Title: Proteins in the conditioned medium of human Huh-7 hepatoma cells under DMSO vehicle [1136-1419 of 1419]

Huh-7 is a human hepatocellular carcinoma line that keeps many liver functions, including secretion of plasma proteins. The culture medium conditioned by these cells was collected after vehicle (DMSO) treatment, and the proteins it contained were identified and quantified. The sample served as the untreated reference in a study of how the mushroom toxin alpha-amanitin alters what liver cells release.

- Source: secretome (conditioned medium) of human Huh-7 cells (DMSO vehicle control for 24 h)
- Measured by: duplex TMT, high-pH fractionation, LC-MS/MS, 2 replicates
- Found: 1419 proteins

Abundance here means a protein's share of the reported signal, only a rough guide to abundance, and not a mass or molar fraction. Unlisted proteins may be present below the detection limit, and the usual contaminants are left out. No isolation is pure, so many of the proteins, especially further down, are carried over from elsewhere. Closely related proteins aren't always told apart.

1136. NMT1 [42 ppm, usual location: cytoplasm and cytosol]
1137. ATOX1 [42 ppm]
1138. PALMD [41 ppm, usual location: cytoplasm and cell projection]
1139. PPP4R1 [41 ppm]
1140. ITPA [41 ppm, usual location: cytoplasm]
1141. PRKAR1A [40 ppm, usual location: cell membrane]
1142. NANS [40 ppm]
1143. RPS24 [40 ppm, usual location: cytoplasm and nucleus]
1144. SMARCC2 [40 ppm, usual location: nucleus]
1145. GALM [40 ppm, usual location: cytoplasm]
1146. RPL31 [39 ppm, usual location: cytoplasm]
1147. NAP1L4 [39 ppm, usual location: nucleus and cytoplasm]
1148. RPL6 [38 ppm, usual location: cytoplasm and cytosol]
1149. IMPA1 [38 ppm, usual location: cytoplasm]
1150. PAPSS1 [38 ppm]
1151. TJP2 [38 ppm]
1152. TUBB2A [38 ppm, usual location: cytoplasm and cytoskeleton]
1153. SQSTM1 [37 ppm, usual location: cytoplasmic vesicle and autophagosome]
1154. EXOC7 [37 ppm, usual location: cytoplasm and cytosol]
1155. HNRNPLL [37 ppm]
1156. RO60 [37 ppm, usual location: cytoplasm]
1157. CYFIP1/CYFIP2 [36 ppm, usual location: cytoplasm and perinuclear region]
1158. SERPINB6 [36 ppm, usual location: cytoplasm]
1159. HDGFL2 [36 ppm, usual location: nucleus and cytoplasm]
1160. CDK6 [36 ppm, usual location: cytoplasm and nucleus]
1161. HNRNPUL1 [36 ppm, usual location: nucleus]
1162. PDLIM7 [36 ppm, usual location: cytoplasm and cytoskeleton]
1163. SART3 [35 ppm, usual location: nucleus and nucleoplasm]
1164. SEC24A [34 ppm, usual location: cytoplasmic vesicle and copii-coated vesicle membrane]
1165. NUP37 [34 ppm, usual location: chromosome and centromere]
1166. CD2AP [34 ppm, usual location: cytoplasm and cytoskeleton]
1167. NOP2 [33 ppm, usual location: nucleus and nucleolus]
1168. OSTF1 [33 ppm, usual location: cytoplasm]
1169. UBR4 [33 ppm, usual location: cytoplasm and cytoskeleton]
1170. ZPR1 [33 ppm, usual location: nucleus and nucleolus]
1171. CIAO1 [33 ppm, usual location: cytoplasm]
1172. MYG1 [33 ppm, usual location: nucleus and nucleoplasm]
1173. DPF2 [32 ppm, usual location: nucleus and cytoplasm]
1174. ELOB [32 ppm, usual location: nucleus]
1175. PLCG1 [32 ppm, usual location: cell projection and lamellipodium]
1176. TPP2 [31 ppm, usual location: cytoplasm and nucleus]
1177. RPS8 [31 ppm, usual location: cytoplasm and membrane]
1178. ITM2B [31 ppm, usual location: Golgi and cell membrane]
1179. RTN4 [31 ppm, usual location: endoplasmic reticulum and cell membrane]
1180. MANF [30 ppm, usual location: secreted and endoplasmic reticulum]
1181. COPS8 [30 ppm, usual location: cytoplasm and nucleus]
1182. MACF1 [29 ppm, usual location: cytoplasm and cytoskeleton]
1183. DNM1L [29 ppm, usual location: cytoplasm and cytosol]
1184. PPIC [29 ppm, usual location: cytoplasm]
1185. RNMT [28 ppm, usual location: nucleus]
1186. CPNE1 [28 ppm]
1187. TRMT112 [27 ppm, usual location: nucleus and nucleoplasm]
1188. RPRD1B [27 ppm, usual location: nucleus]
1189. PTTG1IP [27 ppm, usual location: membrane and cytoplasm]
1190. AKAP8L [27 ppm, usual location: nucleus and pml body]
1191. ERO1A [27 ppm, usual location: endoplasmic reticulum and Golgi]
1192. PSMD7 [27 ppm]
1193. NLN [26 ppm, usual location: mitochondrion and cytoplasm]
1194. AFDN [26 ppm, usual location: cell junction and adherens junction]
1195. HSPA4L [26 ppm, usual location: cytoplasm and nucleus]
1196. NID2 [25 ppm, usual location: secreted and extracellular space]
1197. PRRC1 [25 ppm, usual location: Golgi and cytoplasm]
1198. PLPBP [25 ppm]
1199. HSPA13 [25 ppm, usual location: microsome and endoplasmic reticulum]
1200. WDR11 [24 ppm, usual location: cytoplasm and cytoskeleton]
1201. NHP2 [24 ppm, usual location: nucleus and nucleolus]
1202. PICALM [24 ppm, usual location: cell membrane and membrane]
1203. PRPS1/PRPS2 [23 ppm]
1204. TUFM [23 ppm, usual location: mitochondrion]
1205. SMC4 [23 ppm, usual location: nucleus and cytoplasm]
1206. CNOT1 [23 ppm, usual location: cytoplasm and p-body]
1207. HEBP1 [23 ppm, usual location: cytoplasm]
1208. ATP5F1B [22 ppm, usual location: mitochondrion]
1209. AP2A2 [22 ppm, usual location: cell membrane and membrane]
1210. TMOD3 [22 ppm, usual location: cytoplasm and cytoskeleton]
1211. UAP1 [22 ppm, usual location: cytoplasm and cytosol]
1212. U2AF1/U2AF1L4 [22 ppm, usual location: nucleus]
1213. SPIN1/SPIN3 [22 ppm, usual location: nucleus and nucleolus]
1214. TNPO2 [21 ppm, usual location: cytoplasm and nucleus]
1215. SNRPD3 [21 ppm, usual location: cytoplasm and cytosol]
1216. ECPAS [21 ppm, usual location: endoplasmic reticulum and endosome]
1217. UBA5 [21 ppm, usual location: cytoplasm and nucleus]
1218. GOLPH3 [20 ppm, usual location: Golgi and mitochondrion]
1219. CHD4 [20 ppm, usual location: nucleus and cytoplasm]
1220. HNRNPH3 [19 ppm, usual location: nucleus]
1221. ALDH2 [19 ppm, usual location: mitochondrion]
1222. TK1 [19 ppm, usual location: cytoplasm]
1223. IFT25 [19 ppm, usual location: cell projection and cilium]
1224. VAC14 [19 ppm, usual location: endosome membrane and microsome membrane]
1225. ASH2L [19 ppm, usual location: nucleus]
1226. SERPINI1 [19 ppm, usual location: secreted and cytoplasmic vesicle]
1227. NAGK [18 ppm]
1228. LRRC47 [18 ppm]
1229. LRRFIP2 [18 ppm]
1230. FAM50A [18 ppm, usual location: nucleus]
1231. LIMS1/LIMS2 [17 ppm, usual location: cell junction and focal adhesion]
1232. CSTF3 [17 ppm, usual location: nucleus]
1233. PLS1 [17 ppm, usual location: cytoplasm and cell projection]
1234. RBM39 [17 ppm, usual location: nucleus]
1235. BOLA2 [16 ppm, usual location: cytoplasm and nucleus]
1236. GMPPA [16 ppm, usual location: cytoplasm]
1237. FKBP10 [16 ppm, usual location: endoplasmic reticulum]
1238. UBTF [15 ppm, usual location: nucleus and nucleolus]
1239. UBQLN2 [15 ppm, usual location: cytoplasm and nucleus]
1240. HSD17B10 [15 ppm, usual location: mitochondrion]
1241. RAB2A [15 ppm, usual location: endoplasmic reticulum and melanosome]
1242. AHNAK [15 ppm, usual location: nucleus]
1243. RWDD1 [14 ppm]
1244. SEC24D [14 ppm, usual location: cytoplasmic vesicle and copii-coated vesicle membrane]
1245. SMU1 [14 ppm, usual location: cytoplasm and nucleus]
1246. PRRC2C [14 ppm, usual location: cytoplasm and stress granule]
1247. CNN3 [14 ppm]
1248. FLRT3 [13 ppm, usual location: cell membrane and presynaptic cell membrane]
1249. CYB5A [13 ppm, usual location: endoplasmic reticulum and microsome membrane]
1250. SRSF5 [13 ppm, usual location: nucleus]
1251. GRIPAP1 [13 ppm, usual location: early endosome membrane and recycling endosome membrane]
1252. GAMT [13 ppm]
1253. UBE2O [13 ppm, usual location: cytoplasm and nucleus]
1254. MORF4L2 [13 ppm, usual location: nucleus]
1255. SLC38A2 [12 ppm, usual location: cell membrane]
1256. ZC3H15 [12 ppm, usual location: cytoplasm and nucleus]
1257. RPL23A [12 ppm, usual location: cytoplasm and nucleus]
1258. NUMA1 [12 ppm, usual location: nucleus and nucleoplasm]
1259. RBBP9 [12 ppm]
1260. NIBAN2 [12 ppm, usual location: cytoplasm and cytosol]
1261. UBXN7 [12 ppm, usual location: nucleus]
1262. DDX42 [12 ppm, usual location: cytoplasm and nucleus]
1263. AKAP8 [11 ppm, usual location: nucleus and nucleolus]
1264. TBC1D13 [11 ppm, usual location: membrane and cytoplasm]
1265. DST [11 ppm, usual location: cytoplasm and cytoskeleton]
1266. DDI2 [11 ppm, usual location: cytoplasm and cytosol]
1267. PC [11 ppm, usual location: mitochondrion]
1268. C11orf54 [11 ppm, usual location: nucleus and cytoplasm]
1269. COL12A1 [11 ppm, usual location: secreted and extracellular space]
1270. TSNAX [11 ppm, usual location: cytoplasm and perinuclear region]
1271. GRHPR [11 ppm]
1272. SLTM [11 ppm, usual location: nucleus]
1273. RPRD1A [11 ppm, usual location: nucleus]
1274. SF3B5 [11 ppm, usual location: nucleus]
1275. ARID3A [10 ppm, usual location: nucleus and cytoplasm]
1276. DLG1 [9.9 ppm, usual location: cell membrane and basolateral cell membrane]
1277. RTF1 [9.8 ppm, usual location: nucleus and nucleoplasm]
1278. ACO2 [9.4 ppm, usual location: mitochondrion]
1279. STX7 [9 ppm, usual location: early endosome membrane]
1280. SELENBP1 [8.9 ppm, usual location: nucleus and cytoplasm]
1281. HUWE1 [8.8 ppm, usual location: cytoplasm and nucleus]
1282. TGM2 [8.8 ppm, usual location: cytoplasm and cytosol]
1283. ZC3HAV1L [8.7 ppm]
1284. SAAL1 [8.5 ppm, usual location: nucleus]
1285. FTO [8.4 ppm, usual location: nucleus and cytoplasm]
1286. GFUS [8.2 ppm]
1287. GSTK1 [8.1 ppm, usual location: peroxisome]
1288. IAH1 [8 ppm]
1289. OPA1 [8 ppm, usual location: mitochondrion]
1290. MRI1 [8 ppm, usual location: nucleus and cytoplasm]
1291. CHMP1A [8 ppm, usual location: cytoplasm and endosome membrane]
1292. PSMG1 [7.8 ppm, usual location: cytoplasm and endoplasmic reticulum]
1293. KDM1A [7.8 ppm, usual location: nucleus and chromosome]
1294. CCAR1 [7.7 ppm, usual location: cytoplasm and perinuclear region]
1295. USP11 [7.2 ppm, usual location: nucleus and cytoplasm]
1296. MTREX [7.1 ppm, usual location: nucleus and nucleoplasm]
1297. ECHDC1 [7.1 ppm, usual location: cytoplasm and cytosol]
1298. NAA10 [6.9 ppm, usual location: cytoplasm and nucleus]
1299. CRIM1 [6.9 ppm, usual location: secreted and cell membrane]
1300. RABGGTB [6.9 ppm]
1301. HMBS [6.6 ppm, usual location: cytoplasm and cytosol]
1302. ZRANB2 [6.6 ppm, usual location: nucleus]
1303. KIFBP [6.4 ppm, usual location: cytoplasm and cytoskeleton]
1304. NFU1 [6.4 ppm, usual location: mitochondrion and cytoplasm]
1305. COPS7A [6.3 ppm, usual location: cytoplasm and nucleus]
1306. POLR2D [6.3 ppm, usual location: nucleus]
1307. HECTD1 [6.3 ppm]
1308. HCFC1 [6.2 ppm, usual location: cytoplasm and nucleus]
1309. SSBP1 [6.1 ppm, usual location: mitochondrion]
1310. FAF1 [6 ppm, usual location: nucleus]
1311. YKT6 [5.9 ppm, usual location: cytoplasm and cytosol]
1312. PPP1R14B [5.9 ppm, usual location: cytoplasm]
1313. PRPF8 [5.8 ppm, usual location: nucleus]
1314. ENO3 [5.7 ppm, usual location: cytoplasm]
1315. CPPED1 [5.7 ppm, usual location: cytoplasm]
1316. CDK2/CDK3 [5.5 ppm, usual location: cytoplasm and cytoskeleton]
1317. UROD [5.5 ppm, usual location: cytoplasm and cytosol]
1318. EDC4 [5.2 ppm, usual location: cytoplasm and p-body]
1319. THOC2 [5 ppm, usual location: nucleus and cytoplasm]
1320. DNMT1 [5 ppm, usual location: nucleus]
1321. PTPRK [5 ppm, usual location: cell junction and adherens junction]
1322. WASHC2C/WASHC2A [4.8 ppm, usual location: early endosome membrane and cell membrane]
1323. NRBP1 [4.8 ppm, usual location: cytoplasm and cell cortex]
1324. HSPE1-MOB4 [4.8 ppm]
1325. FLII [4.7 ppm, usual location: nucleus and cytoplasm]
1326. PAPOLA [4.7 ppm, usual location: cytoplasm and nucleus]
1327. UNC45A [4.6 ppm, usual location: cytoplasm and perinuclear region]
1328. EIF2B1 [4.6 ppm, usual location: cytoplasm and cytosol]
1329. RRM2B [4.4 ppm, usual location: cytoplasm and nucleus]
1330. LHPP [4.3 ppm, usual location: cytoplasm and nucleus]
1331. GBP2 [4.2 ppm, usual location: cytoplasmic vesicle membrane and Golgi]
1332. CHID1 [4.2 ppm, usual location: secreted and lysosome]
1333. CDC73 [4.1 ppm, usual location: nucleus]
1334. SERPINA3 [4 ppm, usual location: secreted]
1335. XYLB [4 ppm]
1336. IGBP1 [3.9 ppm, usual location: cytoplasm]
1337. ZW10 [3.8 ppm, usual location: cytoplasm and endoplasmic reticulum]
1338. GNE [3.8 ppm, usual location: cytoplasm and cytosol]
1339. PPME1 [3.8 ppm]
1340. USP15 [3.7 ppm, usual location: cytoplasm and nucleus]
1341. PTGR2 [3.7 ppm, usual location: cytoplasm]
1342. FAM118B [3.7 ppm, usual location: nucleus and cajal body]
1343. SDCBP [3.5 ppm, usual location: cell junction and focal adhesion]
1344. PIN1/PIN1P1 [3.5 ppm, usual location: nucleus and cytoplasm]
1345. QSOX1 [3.2 ppm, usual location: Golgi and secreted]
1346. IGF2BP3 [3.2 ppm, usual location: nucleus and cytoplasm]
1347. S100A6 [3.2 ppm, usual location: nucleus and cytoplasm]
1348. GCHFR [3.2 ppm, usual location: nucleus and cytoplasm]
1349. SRSF11 [3.1 ppm, usual location: nucleus]
1350. LSM2 [3.1 ppm, usual location: nucleus]
1351. SHMT1 [3 ppm, usual location: cytoplasm]
1352. KYNU [2.8 ppm, usual location: cytoplasm and cytosol]
1353. NSUN2 [2.8 ppm, usual location: nucleus and nucleolus]
1354. RTCA [2.7 ppm, usual location: nucleus and nucleoplasm]
1355. SNX9 [2.7 ppm, usual location: cytoplasmic vesicle membrane and cell membrane]
1356. VPS26B [2.7 ppm, usual location: cytoplasm and membrane]
1357. TGFBR3 [2.7 ppm, usual location: cell membrane and secreted]
1358. TUBA4A [2.7 ppm, usual location: cytoplasm and cytoskeleton]
1359. NUDT1 [2.6 ppm, usual location: cytoplasm and cytosol]
1360. SF3B6 [2.5 ppm, usual location: nucleus]
1361. GCN1 [2.5 ppm, usual location: cytoplasm]
1362. CHCHD4 [2.5 ppm, usual location: mitochondrion]
1363. LIG1 [2.5 ppm, usual location: nucleus]
1364. PYM1 [2.4 ppm, usual location: cytoplasm and nucleus]
1365. HABP2 [2.4 ppm, usual location: secreted]
1366. CCDC6 [2.3 ppm, usual location: cytoplasm and cytoskeleton]
1367. TBC1D15 [2.3 ppm]
1368. NFKB2 [2.1 ppm, usual location: nucleus and cytoplasm]
1369. DSG2 [2.1 ppm, usual location: cell membrane and cell junction]
1370. PPP2R1B [2.1 ppm]
1371. SLC3A2 [2 ppm, usual location: apical cell membrane and cell membrane]
1372. RAB21 [2 ppm, usual location: endoplasmic reticulum and Golgi]
1373. HTT [2 ppm, usual location: cytoplasm and nucleus]
1374. CASK [1.9 ppm, usual location: nucleus and cytoplasm]
1375. RPS10/NUDT3 [1.9 ppm, usual location: cytoplasm and nucleus]
1376. EFL1 [1.9 ppm]
1377. TCERG1 [1.9 ppm, usual location: nucleus]
1378. SYMPK [1.8 ppm, usual location: cytoplasm and cytoskeleton]
1379. RAB14 [1.8 ppm, usual location: recycling endosome and early endosome membrane]
1380. IPO4 [1.7 ppm, usual location: cytoplasm and nucleus]
1381. MAP1A [1.7 ppm, usual location: cytoplasm and cytoskeleton]
1382. FTH1 [1.7 ppm, usual location: cytoplasm and lysosome]
1383. IPO11 [1.7 ppm, usual location: cytoplasm and nucleus]
1384. EPN1 [1.6 ppm, usual location: cytoplasm and cell membrane]
1385. SETD7 [1.5 ppm, usual location: nucleus and chromosome]
1386. TJP1 [1.4 ppm, usual location: cell membrane and cell junction]
1387. WDHD1 [1.4 ppm, usual location: nucleus and nucleoplasm]
1388. ROBO1 [1.3 ppm, usual location: cell membrane and cell projection]
1389. NXN [1.3 ppm, usual location: cytoplasm and cytosol]
1390. NUDCD3/TNNT1 [1.3 ppm]
1391. DYNC1LI2 [1.2 ppm, usual location: cytoplasm and cytoskeleton]
1392. CASP7 [1.2 ppm, usual location: cytoplasm and cytosol]
1393. SPAG9 [1.2 ppm, usual location: cytoplasm and perinuclear region]
1394. USP47 [1.1 ppm, usual location: cytoplasm]
1395. UBXN1 [1 ppm, usual location: cytoplasm]
1396. ELP1 [1 ppm, usual location: cytoplasm and nucleus]
1397. ITCH [0.95 ppm, usual location: cell membrane and cytoplasm]
1398. HNRNPUL2 [0.91 ppm, usual location: nucleus]
1399. MGLL [0.9 ppm, usual location: cytoplasm and cytosol]
1400. SAMD4B/SAMD4A [0.83 ppm, usual location: cytoplasm and nucleus]
1401. GTF3C4 [0.75 ppm, usual location: nucleus]
1402. TATDN1 [0.7 ppm, usual location: nucleus]
1403. AK3 [0.67 ppm, usual location: mitochondrion]
1404. SNX6 [0.65 ppm, usual location: early endosome and early endosome membrane]
1405. SBNO1 [0.59 ppm, usual location: nucleus]
1406. SEPTIN10 [0.58 ppm, usual location: cytoplasm and cytoskeleton]
1407. PPP6R2 [0.56 ppm, usual location: cytoplasm]
1408. ARG1 [0.52 ppm, usual location: cytoplasm and cytoplasmic granule]
1409. PDXK [0.42 ppm, usual location: cytoplasm and cytosol]
1410. XPOT [0.34 ppm, usual location: nucleus and cytoplasm]
1411. UBFD1 [0.32 ppm]
1412. RSU1 [0.29 ppm]
1413. GYS1 [0.28 ppm]
1414. ARID1A [0.24 ppm, usual location: nucleus]
1415. STXBP2 [0.24 ppm]
1416. ATP1B1 [0.21 ppm, usual location: cell membrane and apical cell membrane]
1417. UQCRH [0.21 ppm, usual location: mitochondrion]
1418. DIS3 [0.21 ppm, usual location: cytoplasm and nucleus]
1419. STK24 [0.2 ppm, usual location: cytoplasm and nucleus]